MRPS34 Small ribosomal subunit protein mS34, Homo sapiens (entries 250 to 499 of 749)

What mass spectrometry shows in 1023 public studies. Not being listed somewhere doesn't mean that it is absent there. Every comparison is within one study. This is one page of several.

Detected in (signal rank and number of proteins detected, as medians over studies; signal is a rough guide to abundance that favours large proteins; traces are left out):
- neural stem cells: rank 2400 of 8400 (2 studies, 1700 to 3200)
- Burkitt lymphoma tumor: rank 1800 of 4900 (1 study)
- WM239A cells: rank 2300 of 7200 (1 study)
- C3A cells: rank 1600 of 3400 (1 study)
- colon cancer cells: rank 2100 of 6100 (1 study)
- HSMM-C3 cells: rank 1700 of 4100 (1 study)
- cancer cell lines: rank 2200 of 6900 (2 studies, 1200 to 3200)
- brain microvascular endothelial cells: rank 1900 of 4900 (5 studies, 1700 to 4400)
- perirhinal cortex: rank 1900 of 4900 (1 study)
- SD-1 cells: rank 2000 of 5700 (1 study)
- QH cells: rank 1600 of 3500 (1 study)
- bile duct: rank 1800 of 4600 (1 study)
- astrocytes (Homo sapiens with Severe acute respiratory syndrome coronavirus 2): rank 2000 of 5600 (1 study)
- EA.hy926 cells: rank 2400 of 7900 (2 studies, 1800 to 3000)
- SET-2 cells: rank 2100 of 5900 (1 study)
- pericytes: rank 2200 of 6500 (1 study)
- brain: rank 2100 of 5700 (2 studies, 920 to 3200)
- hepatic stellate cells: rank 2200 of 6400 (1 study)
- pericytes (Homo sapiens with Severe acute respiratory syndrome coronavirus 2): rank 2200 of 6500 (1 study)
- U2OS cells: rank 1900 of 4800 (20 studies, middle half 1300 to 2500)
- KMS-34 cells: rank 1900 of 4700 (1 study)
- acute myeloid leukemia cells: rank 1800 of 4300 (1 study)
- AsPC-1 cells: rank 2000 of 5300 (2 studies, 1900 to 2100)
- SeAx cells: rank 1600 of 3500 (1 study)
- OCI-Ly1 cells: rank 2400 of 7900 (1 study)
- liver metastasis: rank 2300 of 7000 (1 study)
- pancreatic stroma: rank 2000 of 5300 (1 study)
- differentiated neurons: rank 1600 of 3200 (1 study)
- OCI-AML2 cells: rank 2000 of 5200 (2 studies, 1600 to 2400)
- liver spheroids: rank 2100 of 5900 (1 study)
- A549 cells (Homo sapiens with Influenza A virus): rank 2300 of 7100 (4 studies, 1500 to 2900)
- LGG275 astrocytoma cells: rank 2000 of 5300 (1 study)
- kidney: rank 1700 of 3900 (5 studies, 1100 to 4400)
- HFF-1 cells: rank 2000 of 5400 (3 studies, 1500 to 2900)
- RKO cells: rank 2000 of 5200 (7 studies, 1000 to 3100)
- LP-1 cells: rank 2500 of 8100 (1 study)
- pericytes (Homo sapiens with Human immunodeficiency virus 1 with Severe acute respiratory syndrome coronavirus 2): rank 2300 of 6500 (1 study)
- CHLA-266 cells: rank 1500 of 2700 (1 study)
- OE19 cells: rank 1600 of 3200 (1 study)
- mobilized peripheral blood CD34+ cells: rank 2600 of 8300 (1 study)
- embryonic stem cells: rank 2400 of 7100 (6 studies, 1100 to 4800)
- SK-N-SH cells: rank 1600 of 3300 (1 study)
- HCT-15 cells: rank 2200 of 5900 (2 studies, 1100 to 3200)
- HPNE cells: rank 2000 of 4900 (1 study)
- epidermal keratinocytes: rank 1600 of 3400 (2 studies, 1600 to 1700)
- intestinal organoid monolayers (Homo sapiens with microbial community): rank 2300 of 6300 (1 study)
- SKM-1 cells: rank 2200 of 6000 (1 study)
- induced neurons: rank 2400 of 7000 (4 studies, 850 to 3100)
- NCI-H2030 cells: rank 2100 of 5600 (2 studies, 1600 to 2700)
- pancreatic cancer cell lines: rank 1700 of 3500 (1 study)
- MM.1S cells: rank 2100 of 5600 (8 studies, middle half 1900 to 2800)
- HepaRG cells: rank 1400 of 2400 (1 study)
- trophoblast stem cells: rank 2100 of 5200 (2 studies, 1600 to 2600)
- OVCAR-8 cells: rank 2300 of 6300 (2 studies, 1400 to 3100)
- SW48 cells: rank 1700 of 3400 (1 study)
- astrocytes: rank 2100 of 5600 (1 study)
- SK-N-BE(2) cells (Homo sapiens with Human alphaherpesvirus 3): rank 2100 of 5600 (1 study)
- umbilical vein endothelial cells: rank 2200 of 5900 (2 studies, 1400 to 3000)
- TT cells: rank 2600 of 8100 (1 study)
- Ewing sarcoma cells: rank 2500 of 7300 (1 study)
- MM6 cells: rank 2200 of 5900 (1 study)
- THP-1 cells: rank 2200 of 5900 (12 studies, middle half 1600 to 2700)
- OCI-AML5 cells: rank 2200 of 5900 (1 study)
- Huh7 cells (Homo sapiens with Severe acute respiratory syndrome coronavirus 2): rank 2200 of 5900 (2 studies, 1800 to 2600)
- RCC4 cells: rank 2300 of 6300 (1 study)
- urothelial tumoroids: rank 1800 of 3800 (1 study)
- PL45 cells: rank 1400 of 2500 (1 study)
- lymphoblastoid cells: rank 1800 of 3600 (2 studies, 1700 to 1800)
- THP-1 cells (Homo sapiens with Semliki Forest virus): rank 2100 of 4900 (1 study)
- MO3.13 cells: rank 1600 of 3200 (1 study)
- SK-N-SH cells (Homo sapiens with West Nile virus): rank 1700 of 3200 (1 study)
- pluripotent stem cells: rank 2200 of 5600 (1 study)
- SU.86.86 cells: rank 2600 of 7900 (1 study)
- epithelial cells: rank 1600 of 2900 (1 study)
- HK-2 cells (Homo sapiens with Severe acute respiratory syndrome coronavirus 2): rank 2000 of 4300 (1 study)
- Huh7 xenograft tumor (Homo sapiens with Mus musculus): rank 2000 of 4400 (1 study)
- leukemic stem/progenitor cells: rank 2600 of 7800 (1 study)
- Panc 10.05 cells: rank 2200 of 5500 (1 study)
- SK-N-SH cells (Homo sapiens with Japanese encephalitis virus): rank 1700 of 3200 (1 study)
- left atrial appendage: rank 1400 of 2200 (1 study)
- KG-1a cells: rank 2300 of 6000 (1 study)
- LS1034 cells: rank 2700 of 7900 (1 study)
- HaCaT cells (Homo sapiens with Human alphaherpesvirus 1): rank 2300 of 5800 (1 study)
- bone marrow plasma cells: rank 2100 of 4900 (2 studies, 1100 to 3100)
- PL-21 cells: rank 2300 of 5700 (1 study)
- HUVEC-CS cells: rank 2300 of 5900 (1 study)
- peripheral blood leukemia cells: rank 2300 of 5600 (3 studies, 2100 to 2400)
- RPMI-8226 cells: rank 2400 of 6200 (2 studies, 2300 to 2400)
- meninges: rank 1700 of 3100 (1 study)
- hepatocyte-like cells: rank 1700 of 3300 (1 study)
- CD4+ CAR-T cells: rank 2200 of 5100 (1 study)
- kidney cortex: rank 2400 of 6200 (1 study)
- VCaP cells: rank 2400 of 6300 (2 studies, 1900 to 2900)
- AGS cells: rank 2200 of 5300 (3 studies, 1600 to 2300)
- KG-1 cells: rank 2400 of 6000 (1 study)
- colon: rank 2100 of 4600 (4 studies, 1500 to 2400)
- peripheral blood AML blasts: rank 2300 of 5500 (1 study)
- MUTZ-3 cells: rank 2000 of 4200 (1 study)
- T cells: rank 1800 of 3300 (4 studies, 1600 to 2400)
- SIG-M5 cells: rank 2300 of 5800 (1 study)
- A549-ACE2 cells: rank 2300 of 5700 (3 studies, 1600 to 2400)
- AML cells: rank 2300 of 5800 (4 studies, 1700 to 3800)
- esophagus: rank 2400 of 5900 (2 studies, 1400 to 3300)
- patient-derived tumoroids: rank 2500 of 6600 (1 study)
- bone marrow stromal stem cells: rank 1900 of 3700 (1 study)
- Ishikawa cells: rank 2300 of 5400 (2 studies)
- BT40 cells: rank 2100 of 4600 (1 study)
- primary hepatocytes: rank 2300 of 5400 (2 studies, 2200 to 2300)
- Caco-2 cells (Homo sapiens with Severe acute respiratory syndrome coronavirus 2): rank 2200 of 5100 (4 studies, 1400 to 2900)
- EOL-1 cells: rank 2400 of 5900 (1 study)
- A-498 cells: rank 2700 of 7400 (1 study)
- skeletal muscle: rank 1800 of 3200 (7 studies, 1200 to 2800)
- medulloblastoma: rank 2700 of 7700 (2 studies, 2300 to 3200)
- SUM159PT cells: rank 2300 of 5600 (4 studies, 1100 to 2700)
- MDA-MB-231 cells: rank 2200 of 5000 (26 studies, middle half 1700 to 2800)
- 1BR3-hTERT cells: rank 2700 of 7400 (1 study)
- bronchial epithelial cells: rank 2100 of 4600 (2 studies, 1600 to 2700)
- iPSC-derived podocytes: rank 1800 of 3400 (1 study)
- BJ-5ta cells: rank 2500 of 6400 (1 study)
- pancreatic β-like cell spheroids: rank 1500 of 2400 (1 study)
- lung adenocarcinoma cells: rank 2700 of 7100 (2 studies, 880 to 4500)
- breast cell lines: rank 1500 of 2300 (1 study)
- HMEC-1 cells: rank 1800 of 3300 (1 study)
- NCH82 cells: rank 1600 of 2600 (1 study)
- OPM-2 cells: rank 2900 of 8100 (1 study)
- LN-229 cells: rank 1700 of 2900 (1 study)
- 451Lu cells: rank 2000 of 4000 (1 study)
- A549-ACE2 cells (Homo sapiens with Severe acute respiratory syndrome coronavirus 2): rank 2400 of 5700 (3 studies, 1600 to 2400)
- intracellular in epithelial cells (Pseudomonas aeruginosa with Homo sapiens): rank 2100 of 4200 (1 study)
- dermal microvascular endothelial cells: rank 2600 of 6700 (2 studies, 1200 to 4000)
- cultured adipocytes: rank 2500 of 6000 (1 study)
- H1944 cells: rank 1700 of 2700 (1 study)
- HEL92.1.7 cells: rank 2500 of 5800 (1 study)
- A549-hACE2 cells: rank 2600 of 6700 (1 study)
- kidney tubular epithelial cells: rank 3100 of 9200 (1 study)
- HK-2 cells: rank 2200 of 4600 (2 studies, 2100 to 2300)
- exocrine pancreas parenchyma: rank 2500 of 5900 (1 study)
- fibroblasts: rank 2700 of 6800 (3 studies, 940 to 3600)
- pancreatic ductal adenocarcinoma xenograft (Homo sapiens with Mus musculus): rank 1700 of 2800 (1 study)
- U251 cells: rank 2400 of 5400 (3 studies, 2300 to 2700)
- K029A cells: rank 2600 of 6300 (1 study)
- SaOS-2 cells: rank 2400 of 5400 (2 studies, 820 to 4000)
- BeWo b30 cells: rank 2100 of 4000 (1 study)
- CD34+ hematopoietic stem/progenitor cells: rank 2700 of 7000 (1 study)
- ML-2 cells: rank 2500 of 5800 (1 study)
- craniopharyngioma: rank 2000 of 3600 (1 study)
- SK-MEL-239 cells: rank 2200 of 4700 (1 study)
- iPSC-derived astrocytes: rank 2700 of 6800 (4 studies, 390 to 3000)
- H9 embryonic stem cells: rank 2200 of 4600 (1 study)
- HMC3 cells: rank 3000 of 8100 (2 studies, 750 to 5200)
- GP2d cells: rank 2600 of 6200 (1 study)
- bronchoalveolar lavage fluid: rank 2200 of 4600 (1 study)
- hCMEC/D3 cells: rank 2500 of 5500 (2 studies, 1100 to 3800)
- Kasumi-1 cells: rank 2200 of 4500 (3 studies, 1200 to 2800)
- B cells: rank 2300 of 4900 (2 studies, 920 to 3700)
- iPSC-derived macrophages: rank 2200 of 4500 (4 studies, 2000 to 2800)
- A549-hACE2 cells (Homo sapiens with Severe acute respiratory syndrome coronavirus 2): rank 2700 of 6700 (1 study)
- ovarian tumor: rank 2800 of 7300 (3 studies, 2300 to 3400)
- hepatic progenitor cells: rank 1900 of 3400 (1 study)
- cerebral cortex: rank 2500 of 5500 (3 studies, 1700 to 2500)
- HCCLM3 cells: rank 2600 of 5800 (1 study)
- iPSC-derived cardioids: rank 2300 of 4600 (1 study)
- JHOC-5 cells: rank 2800 of 6900 (2 studies, 2700 to 2800)
- lentoid bodies: rank 3100 of 8700 (1 study)
- pancreas: rank 2700 of 6200 (3 studies, 1500 to 3500)
- A549-ACE2 cells (Homo sapiens with Severe acute respiratory syndrome-related coronavirus): rank 2500 of 5700 (1 study)
- patient-derived glioblastoma cells: rank 2200 of 4100 (1 study)
- RS4;11 cells: rank 2600 of 5800 (1 study)
- NCI-H1650 cells: rank 2000 of 3300 (1 study)
- SK-HEP-1 cells: rank 2000 of 3600 (1 study)
- HBLAK cells: rank 1700 of 2400 (1 study)
- right ventricle myocardium: rank 1700 of 2600 (1 study)
- WaGa cells (Homo sapiens with Merkel cell polyomavirus): rank 2200 of 4200 (1 study)
- colorectal tumor: rank 2800 of 7000 (2 studies, 2600 to 3100)
- Capan-2 cells: rank 2400 of 4900 (1 study)
- NALM-6 cells: rank 3100 of 8100 (1 study)
- intestinal epithelial cell monolayers: rank 2500 of 5500 (1 study)
- HFF-1 cells (Homo sapiens with Human betaherpesvirus 5): rank 2400 of 5100 (1 study)
- keratinocytes: rank 2200 of 4200 (4 studies, 2100 to 2400)
- podocytes: rank 1800 of 2700 (2 studies, 1600 to 2000)
- RERF-LC-KJ cells: rank 2000 of 3300 (1 study)
- hematopoietic stem cells: rank 2000 of 3500 (1 study)
- MKN45 cells: rank 1700 of 2400 (1 study)
- HPAF-II cells: rank 1800 of 2700 (3 studies, 860 to 2200)
- HPAC cells: rank 2700 of 6100 (1 study)
- HSB-2 cells: rank 2000 of 3300 (1 study)
- sensorimotor cortex: rank 2000 of 3200 (1 study)
- MKL-1 cells (Homo sapiens with Merkel cell polyomavirus): rank 2200 of 3900 (1 study)
- N/TERT keratinocytes: rank 2400 of 4700 (1 study)
- A431/CCKBR cells: rank 2100 of 3500 (1 study)
- A673 cells: rank 2700 of 5900 (2 studies, 1400 to 4000)
- JeKo-1 cells: rank 2600 of 5500 (1 study)
- A1847 cells: rank 2300 of 4400 (1 study)
- NB4 cells: rank 2500 of 4900 (2 studies, 2400 to 2500)
- skin fibroblasts: rank 2500 of 5000 (4 studies, 1100 to 2800)
- AML blasts: rank 2700 of 5800 (2 studies, 2600 to 2800)
- Huh7 cells (Homo sapiens with SARS coronavirus): rank 2800 of 6500 (1 study)
- nasal mucosa: rank 2200 of 4000 (1 study)
- CD34+ bone marrow cells: rank 2300 of 4100 (1 study)
- gingival fibroblasts (Homo sapiens with Human alphaherpesvirus 1): rank 2600 of 5200 (1 study)
- melanoma tumor: rank 1900 of 2700 (1 study)
- temporal cortex: rank 2500 of 4800 (2 studies, 2000 to 3000)
- dermal fibroblasts: rank 2700 of 5800 (6 studies, 1700 to 4800)
- iPSC-derived neural cells: rank 3300 of 8300 (1 study)
- synovial fibroblasts: rank 2800 of 6000 (1 study)
- pancreatic duct-like organoids: rank 2600 of 5200 (2 studies)
- PEER cells: rank 2100 of 3400 (1 study)
- peripheral blood mononuclear cells: rank 2800 of 5900 (2 studies, 2600 to 3000)
- CCRF-CEM cells: rank 2200 of 3600 (1 study)
- SEM cells: rank 3300 of 8100 (1 study)
- urothelial cells: rank 3100 of 7500 (1 study)
- prostate cancer organoids: rank 3100 of 7100 (1 study)
- urothelial tumor cells: rank 2200 of 3700 (1 study)
- osteoblasts: rank 3100 of 7100 (1 study)
- aortic smooth muscle cells: rank 2600 of 5300 (1 study)
- OCI-AML3 cells: rank 2400 of 4300 (3 studies, 1400 to 2500)
- embryoid bodies: rank 3100 of 7200 (1 study)
- SK-OV-3 cells: rank 2400 of 4400 (2 studies, 2300 to 2600)
- MEL202 R625G-DEG cells: rank 3300 of 7900 (1 study)
- P12-ICHIKAWA cells: rank 2100 of 3300 (1 study)
- breast: rank 3000 of 6600 (2 studies, 2600 to 3400)
- IGROV1 cells: rank 2700 of 5200 (1 study)
- middle temporal gyrus: rank 2100 of 3200 (1 study)
- KBM-7 cells: rank 3200 of 7500 (1 study)
- NIH:OVCAR-3 cells: rank 2600 of 4900 (1 study)
- BT-549 cells: rank 2900 of 5900 (4 studies, 2300 to 5100)
- monocyte-derived macrophages: rank 2800 of 5700 (5 studies, 1600 to 2900)
- fibroblasts (Homo sapiens with Human betaherpesvirus 5): rank 3100 of 6900 (1 study)
- LM3 cells: rank 2700 of 5300 (1 study)
- ABC-1 cells: rank 2200 of 3300 (1 study)
- BxPC-3 cells: rank 2200 of 3400 (2 studies)
- cervical squamous cell carcinoma cells: rank 3000 of 6300 (1 study)
- MOLT-16 cells: rank 2200 of 3400 (1 study)
- colon mucosa: rank 2500 of 4600 (2 studies, 2400 to 2700)
- T2 cells: rank 2600 of 4700 (1 study)
- WPMY-1 cells: rank 2100 of 3100 (1 study)
- UT-7 cells: rank 2900 of 5900 (1 study)
- AC16 cells (Homo sapiens with Severe acute respiratory syndrome coronavirus 2): rank 2500 of 4400 (1 study)
- Purkinje cells: rank 2200 of 3400 (1 study)
- bronchial epithelial cells (Homo sapiens with Severe acute respiratory syndrome-related coronavirus): rank 2800 of 5400 (1 study)
- urothelial cells (Homo sapiens with BK polyomavirus): rank 3300 of 7500 (1 study)
- peripheral blood leukocytes: rank 2400 of 4100 (1 study)
- Mono-Mac-6 cells: rank 2900 of 6000 (1 study)
- JJN-3 cells: rank 3500 of 8400 (1 study)
- germinal vesicle oocytes: rank 3000 of 6000 (1 study)
- cardiac fibroblasts: rank 2400 of 3900 (1 study)
- brainstem organoids: rank 2100 of 3000 (1 study)
- PeTa cells: rank 2300 of 3700 (1 study)
- anterior lens capsule: rank 2800 of 5500 (1 study)
- ES-2 cells: rank 2700 of 4800 (1 study)